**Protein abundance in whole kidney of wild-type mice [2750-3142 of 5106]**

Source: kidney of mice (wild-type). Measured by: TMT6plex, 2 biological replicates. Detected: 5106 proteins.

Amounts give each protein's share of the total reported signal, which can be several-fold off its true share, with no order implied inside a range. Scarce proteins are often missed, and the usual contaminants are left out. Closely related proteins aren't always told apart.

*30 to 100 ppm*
gene name,name
Ablim1,Actin-binding LIM protein 1
Adgrg1,Adhesion G-protein coupled receptor G1
Afg2a,ATPase family gene 2 protein homolog A
Ankib1,Ankyrin repeat and IBR domain-containing protein 1
Arl8a,ADP-ribosylation factor-like protein 8A
Asap1,"Arf-GAP with SH3 domain, ANK repeat and PH domain-containing protein 1"
Ascc3,Activating signal cointegrator 1 complex subunit 3
Bccip,BRCA2 and CDKN1A-interacting protein
Bclaf1,Bcl-2-associated transcription factor 1
Bicd1,Protein bicaudal D homolog 1
Bid,BH3-interacting domain death agonist
Bin1,Myc box-dependent-interacting protein 1
Bles03,UPF0696 protein C11orf68 homolog
Brk1,Protein BRICK1
Bsg,Basigin
Btf3,Transcription factor BTF3
Cd9,CD9 antigen
Cers2,Ceramide synthase 2
Chmp6,Charged multivesicular body protein 6
Clcnka,Chloride channel protein ClC-Ka
Cops8,COP9 signalosome complex subunit 8
Creld2,Protein disulfide isomerase Creld2
Csnk2a2,Casein kinase II subunit alpha'
Ctdsp1,Carboxy-terminal domain RNA polymerase II polypeptide A small phosphatase 1
Cxadr,Coxsackievirus and adenovirus receptor homolog
Dguok,"Deoxyguanosine kinase, mitochondrial"
Dhrs3,Short-chain dehydrogenase/reductase 3
Dhx30,ATP-dependent RNA helicase DHX30
Dmd,Dystrophin
Dnajb11,DnaJ homolog subfamily B member 11
Dnajc5,DnaJ homolog subfamily C member 5
Dock5,Dedicator of cytokinesis protein 5
Egfr,Epidermal growth factor receptor
Eif4b,Eukaryotic translation initiation factor 4B
Exoc6,Exocyst complex component 6
Exosc5,Exosome complex component RRP46
Fblim1,Filamin-binding LIM protein 1
Fgg,Fibrinogen gamma chain
Fuom,Fucose mutarotase
Galnt14,Polypeptide N-acetylgalactosaminyltransferase 14
Gnpnat1,Glucosamine 6-phosphate N-acetyltransferase
Gpt2,Alanine aminotransferase 2
Gucy1a1,Guanylate cyclase soluble subunit alpha-1
Hspbp1,Hsp70-binding protein 1
Ifi35,Interferon-induced 35 kDa protein homolog
Impa2,Inositol monophosphatase 2
Kdsr,3-ketodihydrosphingosine reductase
Kpna4,Importin subunit alpha-3
Krr1,KRR1 small subunit processome component homolog
Lad1,Ladinin-1
Lamc1,Laminin subunit gamma-1
Lamtor1,Ragulator complex protein LAMTOR1
Man1a1,"Mannosyl-oligosaccharide 1,2-alpha-mannosidase IA"
Mcts1,Malignant T-cell-amplified sequence 1
Micos10,MICOS complex subunit Mic10
Mix23,Protein MIX23
Mmrn2,Multimerin-2
Mms19,MMS19 nucleotide excision repair protein homolog
Mob1a,MOB kinase activator 1A
Mrpl10,Large ribosomal subunit protein uL10m
Mrpl32,Large ribosomal subunit protein bL32m
Mrps14,Small ribosomal subunit protein uS14m
Mrps21,Small ribosomal subunit protein bS21m
Msh2,DNA mismatch repair protein Msh2
Myo1e,Unconventional myosin-Ie
Naa25,"N-alpha-acetyltransferase 25, NatB auxiliary subunit"
Ndufaf3,NADH dehydrogenase [ubiquinone] 1 alpha subcomplex assembly factor 3
Nisch,Nischarin
Nmi,N-myc-interactor
Nmt1,Glycylpeptide N-tetradecanoyltransferase 1
Nrbp1,Nuclear receptor-binding protein
Nudcd1,NudC domain-containing protein 1
Nudt4,Diphosphoinositol polyphosphate phosphohydrolase 2
Nudt8,Mitochondrial coenzyme A diphosphatase NUDT8
Optn,Optineurin
Pcyt1a,Choline-phosphate cytidylyltransferase A
Pde3a,"cGMP-inhibited 3',5'-cyclic phosphodiesterase 3A"
Pdgfrb,Platelet-derived growth factor receptor beta
Pdlim7,PDZ and LIM domain protein 7
Phyhd1,Phytanoyl-CoA dioxygenase domain-containing protein 1
Pi4kb,Phosphatidylinositol 4-kinase beta
Pld3,5'-3' exonuclease PLD3
Prkaa1,5'-AMP-activated protein kinase catalytic subunit alpha-1
Prkcz,Protein kinase C zeta type
Prps1,Ribose-phosphate pyrophosphokinase 1
Pus1,Pseudouridylate synthase 1 homolog
Rab17,Ras-related protein Rab-17
Rad21,Double-strand-break repair protein rad21 homolog
Ralbp1,RalA-binding protein 1
Rasip1,Ras-interacting protein 1
Rbm17,Splicing factor 45
Rbm42,RNA-binding protein 42
Rbp4,Retinol-binding protein 4
Riox2,Ribosomal oxygenase 2
Rnf20,E3 ubiquitin-protein ligase BRE1A
Rpl10,Large ribosomal subunit protein uL16
S100a10,Protein S100-A10
Scamp2,Secretory carrier-associated membrane protein 2
Scamp3,Secretory carrier-associated membrane protein 3
Sdf2,Stromal cell-derived factor 2
Serpina3n,Serine protease inhibitor A3N
Sf3b4,Splicing factor 3B subunit 4
Sik3,Serine/threonine-protein kinase SIK3
Sirt5,"NAD-dependent protein deacylase sirtuin-5, mitochondrial"
Slc22a5,Organic cation/carnitine transporter 2
Slc25a19,Mitochondrial thiamine pyrophosphate carrier
Slc35f2,Solute carrier family 35 member F2
Slc7a7,Y+L amino acid transporter 1
Slc9a3,Sodium/hydrogen exchanger 3
Smarce1,SWI/SNF-related matrix-associated actin-dependent regulator of chromatin subfamily E member 1
Snx17,Sorting nexin-17
Spon1,Spondin-1
Sptan1,"Spectrin alpha chain, non-erythrocytic 1"
Stab1,Stabilin-1
Stim1,Stromal interaction molecule 1
Stk3,Serine/threonine-protein kinase 3
Strbp,Spermatid perinuclear RNA-binding protein
Stx8,Syntaxin-8
Sun1,SUN domain-containing protein 1
Tbc1d10a,TBC1 domain family member 10A
Thbs1,Thrombospondin-1
Timm21,Mitochondrial import inner membrane translocase subunit Tim21
Tradd,Tumor necrosis factor receptor type 1-associated DEATH domain protein
Trappc3,Trafficking protein particle complex subunit 3
Trim2,Tripartite motif-containing protein 2
Trip6,Thyroid receptor-interacting protein 6
Trmt5,tRNA (guanine(37)-N(1))-methyltransferase
Trpv4,Transient receptor potential cation channel subfamily V member 4
Ube2z,Ubiquitin-conjugating enzyme E2 Z
Usp19,Ubiquitin carboxyl-terminal hydrolase 19
Vps11,Vacuolar protein sorting-associated protein 11 homolog
Vps16,Vacuolar protein sorting-associated protein 16 homolog
Wdr48,WD repeat-containing protein 48
Wdr77,Methylosome protein WDR77
Ybx1,Y-box-binding protein 1
Zc3h4,Zinc finger CCCH domain-containing protein 4

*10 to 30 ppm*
gene name,name
Abhd12,Lysophosphatidylserine lipase ABHD12
Abracl,Costars family protein ABRACL
Acaca,Acetyl-CoA carboxylase 1
Acot3,Acyl-coenzyme A thioesterase 3
Acsm4,"Acyl-coenzyme A synthetase ACSM4, mitochondrial"
Adam17,Disintegrin and metalloproteinase domain-containing protein 17
Adissp,Adipose-secreted signaling protein
Adss1,Adenylosuccinate synthetase isozyme 1
Aifm2,Ferroptosis suppressor protein 1
Aimp2,Aminoacyl tRNA synthase complex-interacting multifunctional protein 2
Akap9,A-kinase anchor protein 9
Alcam,CD166 antigen
Aldh1a1,Aldehyde dehydrogenase 1A1
Ankmy2,Ankyrin repeat and MYND domain-containing protein 2
Ankrd17,Ankyrin repeat domain-containing protein 17
Apbb1ip,Amyloid beta A4 precursor protein-binding family B member 1-interacting protein
Apip,Methylthioribulose-1-phosphate dehydratase
Arfip2,Arfaptin-2
Arhgap17,Rho GTPase-activating protein 17
Arhgef12,Rho guanine nucleotide exchange factor 12
Arhgef2,Rho guanine nucleotide exchange factor 2
Armh3,Armadillo-like helical domain-containing protein 3
Asb9,Ankyrin repeat and SOCS box protein 9
Atg16l1,Autophagy-related protein 16-1
Atg4b,Cysteine protease ATG4B
Atg5,Autophagy protein 5
Atp6v1g3,V-type proton ATPase subunit G 3
Atxn7l3b,Ataxin-7-like protein 3B
Bax,Apoptosis regulator BAX
Bcas2,Pre-mRNA-splicing factor SPF27
Bckdk,Branched-chain alpha-ketoacid dehydrogenase kinase
Bcl2l1,Bcl-2-like protein 1
Bspry,B box and SPRY domain-containing protein
Ca3,Carbonic anhydrase 3
Carhsp1,Calcium-regulated heat stable protein 1
Casr,Extracellular calcium-sensing receptor
Cc2d1b,Coiled-coil and C2 domain-containing protein 1B
Ccdc6,Coiled-coil domain-containing protein 6
Ccny,Cyclin-Y
Cd200,OX-2 membrane glycoprotein
Cdh5,Cadherin-5
Chid1,Chitinase domain-containing protein 1
Chmp1a,Charged multivesicular body protein 1a
Chtop,Chromatin target of PRMT1 protein
Ciao1,Probable cytosolic iron-sulfur protein assembly protein CIAO1
Clca3a1,Calcium-activated chloride channel regulator 3A-1
Clcc1,Chloride channel CLIC-like protein 1
Cnot7,CCR4-NOT transcription complex subunit 7
Cog2,Conserved oligomeric Golgi complex subunit 2
Cog4,Conserved oligomeric Golgi complex subunit 4
Commd4,COMM domain-containing protein 4
Copz2,Coatomer subunit zeta-2
Coq3,"Ubiquinone biosynthesis O-methyltransferase, mitochondrial"
Cox7a2l,"Cytochrome c oxidase subunit 7A2-like, mitochondrial"
Cpsf1,Cleavage and polyadenylation specificity factor subunit 1
Cstf3,Cleavage stimulation factor subunit 3
Ctbs,Di-N-acetylchitobiase
Ctcf,Transcriptional repressor CTCF
Cttn,Src substrate cortactin
Cuta,Protein CutA
Dapk1,Death-associated protein kinase 1
Dbn1,Drebrin
Dennd3,DENN domain-containing protein 3
Dhx36,ATP-dependent DNA/RNA helicase DHX36
Dmac1,Distal membrane-arm assembly complex protein 1
Dnajb12,DnaJ homolog subfamily B member 12
Dnajc12,DnaJ homolog subfamily C member 12
Dnm3,Dynamin-3
Dock6,Dedicator of cytokinesis protein 6
Dpy30,Protein dpy-30 homolog
Dusp23,Dual specificity protein phosphatase 23
Ears2,"Nondiscriminating glutamyl-tRNA synthetase EARS2, mitochondrial"
Emc8,ER membrane protein complex subunit 8
Epn3,Epsin-3
Eps8l1,Epidermal growth factor receptor kinase substrate 8-like protein 1
Esyt2,Extended synaptotagmin-2
Exosc7,Exosome complex exonuclease RRP42
Fads2,Acyl-CoA 6-desaturase
Far1,Fatty acyl-CoA reductase 1
Foxred1,FAD-dependent oxidoreductase domain-containing protein 1
Fut8,"Alpha-(1,6)-fucosyltransferase"
Gca,Grancalcin
Gcc2,GRIP and coiled-coil domain-containing protein 2
Gde1,Glycerophosphodiester phosphodiesterase 1
Ggact,Gamma-glutamylaminecyclotransferase
Golga3,Golgin subfamily A member 3
Golm2,Protein GOLM2
Gpaa1,GPI-anchor transamidase component GPAA1
Gripap1,GRIP1-associated protein 1
Grtp1,Growth hormone-regulated TBC protein 1
Gsk3b,Glycogen synthase kinase-3 beta
H2-Aa,"H-2 class II histocompatibility antigen, A-B alpha chain"
Hdgfl2,Hepatoma-derived growth factor-related protein 2
Hectd3,E3 ubiquitin-protein ligase HECTD3
Helz2,3'-5' exoribonuclease HELZ2
Hnrnpa3,Heterogeneous nuclear ribonucleoprotein A3
Hras,GTPase HRas
Hsbp1,Heat shock factor-binding protein 1
Ifih1,Interferon-induced helicase C domain-containing protein 1
Insr,Insulin receptor
Ints1,Integrator complex subunit 1
Itgb6,Integrin beta-6
Kgd4,Alpha-ketoglutarate dehydrogenase component 4
Kif1c,Kinesin-like protein KIF1C
Klc1,Kinesin light chain 1
Kpna3,Importin subunit alpha-4
Ldlrap1,Low density lipoprotein receptor adapter protein 1
Lgals9,Galectin-9
Lpgat1,Acyl-CoA:lysophosphatidylglycerol acyltransferase 1
Lsm12,Protein LSM12
Mad1l1,Mitotic spindle assembly checkpoint protein MAD1
Map2k4,Dual specificity mitogen-activated protein kinase kinase 4
Map4k5,Mitogen-activated protein kinase kinase kinase kinase 5
Marcksl1,MARCKS-related protein
Mcm5,DNA replication licensing factor MCM5
Mcmbp,Mini-chromosome maintenance complex-binding protein
Met,Hepatocyte growth factor receptor
Mgat2,"Alpha-1,6-mannosyl-glycoprotein 2-beta-N-acetylglucosaminyltransferase"
Mocs3,Adenylyltransferase and sulfurtransferase MOCS3
Mpv17,Mitochondrial inner membrane protein Mpv17
Mrpl43,Large ribosomal subunit protein mL43
Mrpl55,Large ribosomal subunit protein mL55
Mrps18b,Small ribosomal subunit protein mS40
Mthfd1l,"Monofunctional C1-tetrahydrofolate synthase, mitochondrial"
Mto1,"5-taurinomethyluridine-[tRNA] synthase subunit MTO1, mitochondrial"
Mul1,Mitochondrial ubiquitin ligase activator of NFKB 1
Nars2,Asparaginyl-tRNA synthetase
Nmt2,Glycylpeptide N-tetradecanoyltransferase 2
Nubpl,Iron-sulfur cluster transfer protein NUBPL
Nup107,Nuclear pore complex protein Nup107
Nup62,Nuclear pore glycoprotein p62
Ogfr,Opioid growth factor receptor
Osbpl6,Oxysterol-binding protein-related protein 6
Osbpl9,Oxysterol-binding protein-related protein 9
Otud6b,Deubiquitinase OTUD6B
Otulin,Ubiquitin thioesterase otulin
P3h2,Prolyl 3-hydroxylase 2
P4ha2,Prolyl 4-hydroxylase subunit alpha-2
Pacs1,Phosphofurin acidic cluster sorting protein 1
Palm3,Paralemmin-3
Pam16,Mitochondrial import inner membrane translocase subunit TIM16
Pank1,Pantothenate kinase 1
Pank4,4'-phosphopantetheine phosphatase
Paox,Peroxisomal N(1)-acetyl-spermine/spermidine oxidase
Parg,Poly(ADP-ribose) glycohydrolase
Parn,Poly(A)-specific ribonuclease PARN
Parvb,Beta-parvin
Pcmtd1,Protein-L-isoaspartate O-methyltransferase domain-containing protein 1
Pdap1,28 kDa heat- and acid-stable phosphoprotein
Pdcl3,Phosducin-like protein 3
Pde2a,"cGMP-dependent 3',5'-cyclic phosphodiesterase"
Pdp1,"[Pyruvate dehydrogenase [acetyl-transferring]]-phosphatase 1, mitochondrial"
Pelo,Protein pelota homolog
Pgam5,"Serine/threonine-protein phosphatase PGAM5, mitochondrial"
Phykpl,5-phosphohydroxy-L-lysine phospho-lyase
Pi4k2a,Phosphatidylinositol 4-kinase type 2-alpha
Pigs,GPI-anchor transamidase component PIGS
Pik3ca,"Phosphatidylinositol 4,5-bisphosphate 3-kinase catalytic subunit alpha isoform"
Plcl1,Inactive phospholipase C-like protein 1
Plgrkt,Plasminogen receptor (KT)
Plod3,Multifunctional procollagen lysine hydroxylase and glycosyltransferase LH3
Pnkp,Bifunctional polynucleotide phosphatase/kinase
Polr2c,DNA-directed RNA polymerase II subunit RPB3
Ppp1r9b,Neurabin-2
Ppp2r1b,Serine/threonine-protein phosphatase 2A 65 kDa regulatory subunit A beta isoform
Ppp3ca,Protein phosphatase 3 catalytic subunit alpha
Ppp4r1,Serine/threonine-protein phosphatase 4 regulatory subunit 1
Ppp4r2,Serine/threonine-protein phosphatase 4 regulatory subunit 2
Prkab1,5'-AMP-activated protein kinase subunit beta-1
Prkaca,cAMP-dependent protein kinase catalytic subunit alpha
Prorsd1,Prolyl-tRNA synthetase associated domain-containing protein 1
Prp4k,Serine/threonine-protein kinase PRP4 homolog
Psmb10,Proteasome subunit beta type-10
Ptdss2,Phosphatidylserine synthase 2
Pten,"Phosphatidylinositol 3,4,5-trisphosphate 3-phosphatase and dual-specificity protein phosphatase PTEN"
Ptgds,Prostaglandin-H2 D-isomerase
Pxmp2,Peroxisomal membrane protein 2
Qrich1,Transcriptional regulator QRICH1
Rab25,Ras-related protein Rab-25
Rab3gap1,Rab3 GTPase-activating protein catalytic subunit
Rabgap1,Rab GTPase-activating protein 1
Rap1b,Ras-related protein Rap-1b
Rapgef3,Rap guanine nucleotide exchange factor 3
Rbm12,RNA-binding protein 12
Rbpms2,RNA-binding protein with multiple splicing 2
Rcn2,Reticulocalbin-2
Rdh10,Retinol dehydrogenase 10
Ric8a,Chaperone Ric-8A
Ripk1,Receptor-interacting serine/threonine-protein kinase 1
Romo1,Reactive oxygen species modulator 1
Rps27,Small ribosomal subunit protein eS27
Rps6ka1,Ribosomal protein S6 kinase alpha-1
Rtn3,Reticulon-3
Sart1,U4/U6.U5 tri-snRNP-associated protein 1
Scarb2,Lysosome membrane protein 2
Scyl1,N-terminal kinase-like protein
Sdc4,Syndecan-4
Sdf2l1,Stromal cell-derived factor 2-like protein 1
Sec61b,Protein transport protein Sec61 subunit beta
Slc12a9,Solute carrier family 12 member 9
Slc16a4,Monocarboxylate transporter 5
Slc25a22,Mitochondrial glutamate carrier 1
Slc25a23,Mitochondrial adenyl nucleotide antiporter SLC25A23
Slc30a1,Proton-coupled zinc antiporter SLC30A1
Slc38a3,Sodium-coupled neutral amino acid transporter 3
Slirp,"SRA stem-loop-interacting RNA-binding protein, mitochondrial"
Slmap,Sarcolemmal membrane-associated protein
Smap1,Stromal membrane-associated protein 1
Smarca2,SWI/SNF-related matrix-associated actin-dependent regulator of chromatin subfamily A member 2
Smarca4,SWI/SNF-related matrix-associated actin-dependent regulator of chromatin subfamily A member 4
Smarcb1,SWI/SNF-related matrix-associated actin-dependent regulator of chromatin subfamily B member 1
Smpd1,Sphingomyelin phosphodiesterase
Snrpc,U1 small nuclear ribonucleoprotein C
Snrpg,Small nuclear ribonucleoprotein G
Snw1,SNW domain-containing protein 1
Spta1,"Spectrin alpha chain, erythrocytic 1"
Sptb,"Spectrin beta chain, erythrocytic"
Sptlc1,Serine palmitoyltransferase 1
Srsf6,Serine/arginine-rich splicing factor 6
Stam2,Signal transducing adapter molecule 2
Stk24,Serine/threonine-protein kinase 24
Stxbp1,Syntaxin-binding protein 1
Supt6h,Transcription elongation factor SPT6
Supv3l1,"ATP-dependent RNA helicase SUPV3L1, mitochondrial"
Surf1,Surfeit locus protein 1
Tatdn1,Deoxyribonuclease TATDN1
Tbc1d1,TBC1 domain family member 1
Tefm,"Transcription elongation factor, mitochondrial"
Thumpd3,tRNA (guanine(6)-N(2))-methyltransferase THUMP3
Tmem109,Voltage-gated monoatomic cation channel TMEM109
Tmem126a,Transmembrane protein 126A
Tmem201,Transmembrane protein 201
Tmem63b,Mechanosensitive cation channel TMEM63B
Tmem72,Transmembrane protein 72
Tnks1bp1,182 kDa tankyrase-1-binding protein
Tprg1l,Tumor protein p63-regulated gene 1-like protein
Tra2a,Transformer-2 protein homolog alpha
Trim32,E3 ubiquitin-protein ligase TRIM32
Trmt112,Multifunctional methyltransferase subunit TRM112-like protein
Tspan14,Tetraspanin-14
Tuba1c,Tubulin alpha-1C chain
Tubb2b,Tubulin beta-2B chain
Txlna,Alpha-taxilin
Txnip,Thioredoxin-interacting protein
Ube2h,Ubiquitin-conjugating enzyme E2 H
Ubfd1,Ubiquitin domain-containing protein UBFD1
Ubr1,E3 ubiquitin-protein ligase UBR1
Usp16,Ubiquitin carboxyl-terminal hydrolase 16
Vamp8,Vesicle-associated membrane protein 8
Vipas39,Spermatogenesis-defective protein 39 homolog
Vps26c,Vacuolar protein sorting-associated protein 26C
Vrk3,Serine/threonine-protein kinase VRK3
Wdsub1,"WD repeat, SAM and U-box domain-containing protein 1"
Xrcc5,X-ray repair cross-complementing protein 5
Ythdf1,YTH domain-containing family protein 1
Zbtb20,Zinc finger and BTB domain-containing protein 20
Zfyve1,Zinc finger FYVE domain-containing protein 1